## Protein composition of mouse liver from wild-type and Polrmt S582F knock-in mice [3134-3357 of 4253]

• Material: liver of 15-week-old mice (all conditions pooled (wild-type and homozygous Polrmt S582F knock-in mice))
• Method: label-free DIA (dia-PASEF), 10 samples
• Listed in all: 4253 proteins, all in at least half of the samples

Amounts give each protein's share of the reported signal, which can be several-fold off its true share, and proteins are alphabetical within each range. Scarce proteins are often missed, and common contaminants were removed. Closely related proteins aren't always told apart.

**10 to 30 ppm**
• Aars2 (Alanine--tRNA ligase, mitochondrial) [Q14CH7]
• Abcb8 (Mitochondrial potassium channel ATP-binding subunit) [Q9CXJ4]
• Acsl3 (Fatty acid CoA ligase Acsl3) [Q9CZW4]
• Afg3l1 (Mitochondrial inner membrane m-AAA protease component AFG3L1) [Q920A7]
• Anp32e (Acidic leucine-rich nuclear phosphoprotein 32 family member E) [P97822]
• Ap3s1 (AP-3 complex subunit sigma-1) [Q9DCR2]
• Arhgap35 (Rho GTPase-activating protein 35) [Q91YM2]
• Arih2 (E3 ubiquitin-protein ligase ARIH2) [Q9Z1K6]
• Arl1 (ADP-ribosylation factor-like protein 1) [P61211]
• Atp2b1 (Plasma membrane calcium-transporting ATPase 1) [G5E829]
• Baiap2l1 (BAR/IMD domain-containing adapter protein 2-like 1) [Q9DBJ3]
• Brap (BRCA1-associated protein) [Q99MP8]
• Brox (BRO1 domain-containing protein BROX) [Q8K2Q7]
• Btd (Biotinidase) [Q8CIF4]
• C1qb (Complement C1q subcomponent subunit B) [P14106]
• C1ra (Complement C1r-A subcomponent) [Q8CG16]
• Camp (Cathelicidin antimicrobial peptide) [P51437]
• Cask (Peripheral plasma membrane protein CASK) [O70589]
• Cbr3 (Carbonyl reductase [NADPH] 3) [Q8K354]
• Cc2d1b (Coiled-coil and C2 domain-containing protein 1B) [Q8BRN9]
• Ccdc51 (Mitochondrial potassium channel) [Q3URS9]
• Cdh1 (Cadherin-1) [P09803]
• Cdk6 (Cyclin-dependent kinase 6) [Q64261]
• Chkb (Choline/ethanolamine kinase) [O55229]
• Chmp6 (Charged multivesicular body protein 6) [P0C0A3]
• Ciao3 (Cytosolic iron-sulfur assembly component 3) [Q7TMW6]
• Ciapin1 (Anamorsin) [Q8WTY4]
• Clec3b (Tetranectin) [P43025]
• Cnot2 (CCR4-NOT transcription complex subunit 2) [Q8C5L3]
• Cnp (2',3'-cyclic-nucleotide 3'-phosphodiesterase) [P16330]
• Cog5 (Conserved oligomeric Golgi complex subunit 5) [Q8C0L8]
• Col1a2 (Collagen alpha-2(I) chain) [Q01149]
• Cops6 (COP9 signalosome complex subunit 6) [O88545]
• Cpsf2 (Cleavage and polyadenylation specificity factor subunit 2) [O35218]
• Creb1 (Cyclic AMP-responsive element-binding protein 1) [Q01147]
• Csrp2 (Cysteine and glycine-rich protein 2) [P97314]
• Cygb (Cytoglobin) [Q9CX80]
• Daam1 (Disheveled-associated activator of morphogenesis 1) [Q8BPM0]
• Dcaf1 (DDB1- and CUL4-associated factor 1) [Q80TR8]
• Dcakd (Dephospho-CoA kinase domain-containing protein) [Q8BHC4]
• Dctn3 (Dynactin subunit 3) [Q9Z0Y1]
• Dhx30 (ATP-dependent RNA helicase DHX30) [Q99PU8]
• Dido1 (Death-inducer obliterator 1) [Q8C9B9]
• Dmtn (Dematin) [Q9WV69]
• Dpp9 (Dipeptidyl peptidase 9) [Q8BVG4]
• Dr1 (Protein Dr1) [Q91WV0]
• Dtymk (Thymidylate kinase) [P97930]
• Eef1e1 (Eukaryotic translation elongation factor 1 epsilon-1) [Q9D1M4]
• Eepd1 (Endonuclease/exonuclease/phosphatase family domain-containing protein 1) [Q3TGW2]
• Efr3a (Protein EFR3 homolog A) [Q8BG67]
• Eif2b1 (Translation initiation factor eIF2B subunit alpha) [Q99LC8]
• Eif2d (Eukaryotic translation initiation factor 2D) [Q61211]
• Eif3m (Eukaryotic translation initiation factor 3 subunit M) [Q99JX4]
• Emc6 (ER membrane protein complex subunit 6) [Q9CQW0]
• Epm2aip1 (EPM2A-interacting protein 1) [Q8VEH5]
• Esyt1 (Extended synaptotagmin-1) [Q3U7R1]
• Exosc1 (Exosome complex component CSL4) [Q9DAA6]
• Exosc7 (Exosome complex exonuclease RRP42) [Q9D0M0]
• Exosc8 (Exosome complex component RRP43) [Q9D753]
• Faf2 (FAS-associated factor 2) [Q3TDN2]
• Fam3c (Protein FAM3C) [Q91VU0]
• Fam98a (Protein FAM98A) [Q3TJZ6]
• Farp2 (FERM, ARHGEF and pleckstrin domain-containing protein 2) [Q91VS8]
• Fbxo7 (F-box only protein 7) [Q3U7U3]
• Fip1l1 (Pre-mRNA 3'-end-processing factor FIP1) [Q9D824]
• Flot2 (Flotillin-2) [Q60634]
• Frg1 (Protein FRG1) [P97376]
• Gabarap (Gamma-aminobutyric acid receptor-associated protein) [Q9DCD6]
• Gatad2b (Transcriptional repressor p66-beta) [Q8VHR5]
• Gdpgp1 (GDP-D-glucose phosphorylase 1) [Q3TLS3]
• Gnl1 (Guanine nucleotide-binding protein-like 1) [P36916]
• Gsk3b (Glycogen synthase kinase-3 beta) [Q9WV60]
• Gyg1 (Glycogenin-1) [Q9R062]
• Hnf1a (Hepatocyte nuclear factor 1-alpha) [P22361]
• Hook2 (Protein Hook homolog 2) [Q7TMK6]
• Hspa14 (Heat shock 70 kDa protein 14) [Q99M31]
• Ifi204 (Interferon-activable protein 204) [P0DOV2]
• Ifi211 (Interferon-activable protein 211) [P0DOV1]
• Ikbkb (Inhibitor of nuclear factor kappa-B kinase subunit beta) [O88351]
• Inf2 (Inverted formin-2) [Q0GNC1]
• Isy1 (Pre-mRNA-splicing factor ISY1 homolog) [Q69ZQ2]
• Itga2b (Integrin alpha-IIb) [Q9QUM0]
• Itgav (Integrin alpha-V) [P43406]
• Ivns1abp (Influenza virus NS1A-binding protein homolog) [Q920Q8]
• Jak1 (Tyrosine-protein kinase JAK1) [P52332]
• Kank1 (KN motif and ankyrin repeat domains 1) [E9Q238]
• Kdsr (3-ketodihydrosphingosine reductase) [Q6GV12]
• Kpna4 (Importin subunit alpha-3) [O35343]
• Kti12 (Protein KTI12 homolog) [Q9D1R2]
• Lamb2 (Laminin subunit beta-2) [Q61292]
• Lamc1 (Laminin subunit gamma-1) [P02468]
• Letmd1 (LETM1 domain-containing protein 1) [Q924L1]
• Lgalsl (Galectin-related protein) [Q8VED9]
• Lipc (Hepatic triacylglycerol lipase) [P27656]
• Lipt1 (Lipoyl amidotransferase LIPT1, mitochondrial) [Q8VCM4]
• Lnpk (Endoplasmic reticulum junction formation protein lunapark) [Q7TQ95]
• Lrrc57 (Leucine-rich repeat-containing protein 57) [Q9D1G5]
• Lrrn4 (Leucine-rich repeat neuronal protein 4) [P59383]
• Lsg1 (Large subunit GTPase 1 homolog) [Q3UM18]
• Map1s (Microtubule-associated protein 1S) [Q8C052]
• Mapk15 (Mitogen-activated protein kinase 15) [Q80Y86]
• Me2 (NAD-dependent malic enzyme, mitochondrial) [Q99KE1]
• Mfap1a/Mfap1b (Microfibrillar-associated protein 1A) [C0HKD8]
• Mgmt (Methylated-DNA--protein-cysteine methyltransferase) [P26187]
• Mif4gd (MIF4G domain-containing protein) [Q3UBZ5]
• Mlst8 (Target of rapamycin complex subunit LST8) [Q9DCJ1]
• Mms19 (MMS19 nucleotide excision repair protein homolog) [Q9D071]
• Mob3b (MOB kinase activator 3B) [Q8VE04]
• Mospd2 (Motile sperm domain-containing protein 2) [Q9CWP6]
• Mrpl16 (Large ribosomal subunit protein uL16m) [Q99N93]
• Mrpl3 (Large ribosomal subunit protein uL3m) [Q99N95]
• Mrpl51 (Large ribosomal subunit protein mL51) [Q9CPY1]
• Mrps11 (Small ribosomal subunit protein uS11m) [Q9DCA2]
• Mt1 (Metallothionein-1) [P02802]
• Mvb12a (Multivesicular body subunit 12A) [Q78HU3]
• Mybbp1a (Myb-binding protein 1A) [Q7TPV4]
• Naa30 (N-alpha-acetyltransferase 30) [Q8CES0]
• Nat9 (Alpha/beta-tubulin-N-acetyltransferase 9) [Q3UG98]
• Ndufaf1 (Complex I intermediate-associated protein 30, mitochondrial) [Q9CWX2]
• Nfkb1 (Nuclear factor NF-kappa-B p105 subunit) [P25799]
• Nhp2 (H/ACA ribonucleoprotein complex subunit 2) [Q9CRB2]
• Nmnat3 (Nicotinamide/nicotinic acid mononucleotide adenylyltransferase 3) [Q99JR6]
• Nmt2 (Glycylpeptide N-tetradecanoyltransferase 2) [O70311]
• Nnmt (Nicotinamide N-methyltransferase) [O55239]
• Nostrin (Nostrin) [Q6WKZ7]
• Nptn (Neuroplastin) [P97300]
• Nqo1 (NAD(P)H dehydrogenase [quinone] 1) [Q64669]
• Nr3c1 (Glucocorticoid receptor) [P06537]
• Nup107 (Nuclear pore complex protein Nup107) [Q8BH74]
• Oasl1 (2'-5'-oligoadenylate synthase-like protein 1) [Q8VI94]
• Oxct1 (Succinyl-CoA:3-ketoacid coenzyme A transferase 1, mitochondrial) [Q9D0K2]
• Pank1 (Pantothenate kinase 1) [Q8K4K6]
• Parp10 (Protein mono-ADP-ribosyltransferase PARP10) [Q8CIE4]
• Parp4 (Protein mono-ADP-ribosyltransferase PARP4) [E9PYK3]
• Parva (Alpha-parvin) [Q9EPC1]
• Pdcd11 (Protein RRP5 homolog) [Q6NS46]
• Pdcd2 (Programmed cell death protein 2) [P46718]
• Pdcd4 (Programmed cell death protein 4) [Q61823]
• Pdcl (Phosducin-like protein) [Q9DBX2]
• Pgpep1 (Pyroglutamyl-peptidase 1) [Q9ESW8]
• Pip4k2b (Phosphatidylinositol 5-phosphate 4-kinase type-2 beta) [Q80XI4]
• Pip4k2c (Phosphatidylinositol 5-phosphate 4-kinase type-2 gamma) [Q91XU3]
• Pithd1 (PITH domain-containing protein 1) [Q8BWR2]
• Pkn1 (Serine/threonine-protein kinase N1) [P70268]
• Plekha7 (Pleckstrin homology domain-containing family A member 7) [Q3UIL6]
• Poglut1 (Protein O-glucosyltransferase 1) [Q8BYB9]
• Poglut3 (Protein O-glucosyltransferase 3) [G5E897]
• Ppp6r3 (Serine/threonine-protein phosphatase 6 regulatory subunit 3) [Q922D4]
• Prcp (Lysosomal Pro-X carboxypeptidase) [Q7TMR0]
• Prpf6 (Pre-mRNA-processing factor 6) [Q91YR7]
• Psmg4 (Proteasome assembly chaperone 4) [P0C7N9]
• Ptma (Prothymosin alpha) [P26350]
• Ptpmt1 (Phosphatidylglycerophosphatase and protein-tyrosine phosphatase 1) [Q66GT5]
• Q6PIU9 (Uncharacterized protein FLJ45252 homolog)
• Qsox1 (Sulfhydryl oxidase 1) [Q8BND5]
• Rab24 (Ras-related protein Rab-24) [P35290]
• Ranbp10 (Ran-binding protein 10) [Q6VN19]
• Rap1gds1 (Rap1 GTPase-GDP dissociation stimulator 1) [E9Q912]
• Rbm15 (RNA-binding protein 15) [Q0VBL3]
• Rbm4 (RNA-binding protein 4) [Q8C7Q4]
• Rchy1 (RING finger and CHY zinc finger domain-containing protein 1) [Q9CR50]
• Rhot2 (Mitochondrial Rho GTPase 2) [Q8JZN7]
• Rpa2 (Replication protein A 32 kDa subunit) [Q62193]
• Rrp9 (U3 small nucleolar RNA-interacting protein 2) [Q91WM3]
• Saraf (Store-operated calcium entry-associated regulatory factor) [Q8R3Q0]
• Sart3 (Spliceosome associated factor 3, U4/U6 recycling protein) [Q9JLI8]
• Sbf1 (Myotubularin-related protein 5) [Q6ZPE2]
• Scrib (Protein scribble homolog) [Q80U72]
• Sdf2 (Stromal cell-derived factor 2) [Q9DCT5]
• Sema4g (Semaphorin-4G) [Q9WUH7]
• Serhl (Serine hydrolase-like protein) [Q9EPB5]
• Sf3a2 (Splicing factor 3A subunit 2) [Q62203]
• Sf3b6 (Splicing factor 3B subunit 6) [P59708]
• Sgk2 (Serine/threonine-protein kinase Sgk2) [Q9QZS5]
• Shfl (Shiftless antiviral inhibitor of ribosomal frameshifting protein homolog) [Q8CAK3]
• Slc22a7 (Solute carrier family 22 member 7) [Q91WU2]
• Slc25a21 (Mitochondrial 2-oxodicarboxylate carrier) [Q8BZ09]
• Sltm (SAFB-like transcription modulator) [Q8CH25]
• Smpd1 (Sphingomyelin phosphodiesterase) [Q04519]
• Smpd2 (Sphingomyelin phosphodiesterase 2) [O70572]
• Snrpa (U1 small nuclear ribonucleoprotein A) [Q62189]
• Snta1 (Alpha-1-syntrophin) [Q61234]
• Srsf9 (Serine/arginine-rich splicing factor 9) [Q9D0B0]
• Sult2a1 (Sulfotransferase 2A1) [P52843]
• Supv3l1 (ATP-dependent RNA helicase SUPV3L1, mitochondrial) [Q80YD1]
• Synj1 (Synaptojanin-1) [Q8CHC4]
• Tat (Tyrosine aminotransferase) [Q8QZR1]
• Tbcd (Tubulin-specific chaperone D) [Q8BYA0]
• Tcea3 (Transcription elongation factor A protein 3) [P23881]
• Tex264 (Testis-expressed protein 264 homolog) [E9Q137]
• Tgfbi (Transforming growth factor-beta-induced protein ig-h3) [P82198]
• Thumpd1 (THUMP domain-containing protein 1) [Q99J36]
• Thumpd3 (tRNA (guanine(6)-N(2))-methyltransferase THUMP3) [P97770]
• Timm21 (Mitochondrial import inner membrane translocase subunit Tim21) [Q8CCM6]
• Tm7sf2 (Delta(14)-sterol reductase TM7SF2) [Q71KT5]
• Tnnt2 (Troponin T, cardiac muscle) [P50752]
• Tns3 (Tensin-3) [Q5SSZ5]
• Tor1a (Torsin-1A) [Q9ER39]
• Tp53bp2 (Apoptosis-stimulating of p53 protein 2) [Q8CG79]
• Tppp (Tubulin polymerization-promoting protein) [Q7TQD2]
• Triap1 (TP53-regulated inhibitor of apoptosis 1) [Q9D8Z2]
• Trip4 (Activating signal cointegrator 1) [Q9QXN3]
• Tstd3 (Thiosulfate sulfurtransferase/rhodanese-like domain-containing protein 3) [Q9D0B5]
• Ttc9c (Tetratricopeptide repeat protein 9C) [Q810A3]
• Ttn (Titin) [A2ASS6]
• Txndc9 (Thioredoxin domain-containing protein 9) [Q9CQ79]
• Ublcp1 (Ubiquitin-like domain-containing CTD phosphatase 1) [Q8BGR9]
• Ubp1 (Upstream-binding protein 1) [Q811S7]
• Usp24 (Ubiquitin carboxyl-terminal hydrolase 24) [B1AY13]
• Usp39 (Ubiquitin carboxyl-terminal hydrolase 39) [Q3TIX9]
• Vps28 (Vacuolar protein sorting-associated protein 28 homolog) [Q9D1C8]
• Washc3 (WASH complex subunit 3) [Q9CR27]
• Washc4 (WASH complex subunit 4) [Q3UMB9]
• Wbp11 (WW domain-binding protein 11) [Q923D5]
• Wbp2 (WW domain-binding protein 2) [P97765]
• Wdfy1 (WD repeat and FYVE domain-containing protein 1) [E9Q4P1]
• Wdr11 (WD repeat-containing protein 11) [Q8K1X1]
• Wdr45b (WD repeat domain phosphoinositide-interacting protein 3) [Q9CR39]
• Wipi2 (WD repeat domain phosphoinositide-interacting protein 2) [Q80W47]
• Xiap (E3 ubiquitin-protein ligase XIAP) [Q60989]
• Xrcc6 (X-ray repair cross-complementing protein 6) [P23475]
• Yod1 (Ubiquitin thioesterase OTU1) [Q8CB27]
• Yy2/Yy1 (Transcription factor YY2) [Q3TTC2]
• Zranb2 (Zinc finger Ran-binding domain-containing protein 2) [Q9R020]